## PS 40:7

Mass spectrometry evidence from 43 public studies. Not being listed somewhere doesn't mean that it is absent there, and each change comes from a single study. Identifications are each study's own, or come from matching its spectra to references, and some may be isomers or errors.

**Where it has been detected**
- liver (Mus musculus): 6 studies
- kidney (Mus musculus): 3 studies
- skeletal muscle (Mus musculus): 3 studies
- retina (Mus musculus): 3 studies
- sciatic nerve (Mus musculus): 3 studies
- cerebral cortex (Mus musculus): 3 studies
- blood plasma (Mus musculus): 2 studies
- basal ganglia (Mus musculus): 2 studies
- cerebellum (Mus musculus): 2 studies
- hippocampus (Mus musculus): 2 studies
- hypothalamus (Mus musculus): 2 studies
- medulla (Mus musculus): 2 studies
- midbrain (Mus musculus): 2 studies
- olfactory bulb (Mus musculus): 2 studies
- pons (Mus musculus): 2 studies
- thalamus (Mus musculus): 2 studies
- larva (Danio rerio): 1 study
- HEK293 cells (Homo sapiens): 1 study
- blood plasma (Homo sapiens): 1 study
- Huh7 cells (Homo sapiens): 1 study
- Huh-7 Lok cells (Homo sapiens): 1 study
- skeletal muscle (Homo sapiens): 1 study
- muscle (Homo sapiens): 1 study
- BT-549 cells (Homo sapiens): 1 study
- prostate (Homo sapiens): 1 study
- hepatocytes (Homo sapiens): 1 study
- HOG cells (Homo sapiens): 1 study
- adipose stem cells (Homo sapiens): 1 study
- neutrophils (Homo sapiens): 1 study
- A375 cells (Homo sapiens): 1 study
- PANC-1 cells (Homo sapiens): 1 study
- frontal cortex (Homo sapiens): 1 study
- RCC4 cells (Homo sapiens): 1 study
- glioblastoma stem cells (Homo sapiens): 1 study
- adrenal gland (Mus musculus): 1 study
- brown adipose tissue (Mus musculus): 1 study
- ear skin (Mus musculus): 1 study
- eye (Mus musculus): 1 study
- small intestine (Mus musculus): 1 study
- testis (Mus musculus): 1 study
- white adipose tissue (Mus musculus): 1 study
- dorsal root ganglion (Mus musculus): 1 study
- epididymal adipose tissue (Mus musculus): 1 study
- cortical neurons (Mus musculus): 1 study
- CH12 cells (Mus musculus): 1 study
- lung airways (Mus musculus): 1 study
- brain (Mus musculus): 1 study
- spinal cord (Mus musculus): 1 study
- blood serum (Mus musculus): 1 study
- heart (Mus musculus): 1 study
- inguinal adipose tissue (Mus musculus): 1 study
- perigonadal adipose tissue (Mus musculus): 1 study
- distal colon (Rattus norvegicus): 1 study
- hippocampus (Rattus norvegicus): 1 study
- kidney (Rattus norvegicus): 1 study
- lung (Rattus norvegicus): 1 study
- liver (Rattus norvegicus): 1 study
- cultured cells (Trypanosoma brucei brucei): 1 study

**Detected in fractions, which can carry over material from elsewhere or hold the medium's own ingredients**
- frontal cortex, extracellular vesicles (Homo sapiens): 1 study
- skeletal muscle, mitochondria (Mus musculus): 1 study

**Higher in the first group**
- fish oil vs no fish oil, without tumor, in distal colon of rats: 2.1-fold (n=3)
- high cholesterol/high fat diet vs normal diet, both wild type, in thioglycollate-elicited peritoneal macrophages of male mice: 2.8-fold (n=9)
- high cholesterol/high fat diet vs normal diet, both Ldlr knockout, in thioglycollate-elicited peritoneal macrophages of male mice: 1.6-fold (n=9)
- db/db diabetic vs db/m control, in sciatic nerve of mice: 1.6-fold (n=10)
- aged (112 weeks) vs young (8 weeks), in femoral muscle of male C57BL/6J mice: 1.6-fold (n=5)

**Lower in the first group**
- Fads2 knockout vs wild type, in brown adipose tissue of 8-10 week old male C57BL/6J mice: 2.3-fold (n=3)
- CMPD1 (25 µM, 14 days) persister cells vs untreated parent cells, in human RKI1 patient-derived glioblastoma stem cells: 2.4-fold (n=3)
- Fads2 knockout vs wild type, in kidney of 8-10 week old male C57BL/6J mice: 2.3-fold (n=3)
- severe vs mild COVID-19, in neutrophils isolated from human blood: 2-fold (n=26)
- Fads2 knockout vs wild type, in testis of 8-10 week old male C57BL/6J mice: 2.9-fold (n=3)

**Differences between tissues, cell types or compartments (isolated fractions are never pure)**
- cerebellum vs cerebral cortex, both 16 weeks old, in Mus musculus: 1.5-fold lower (n=16)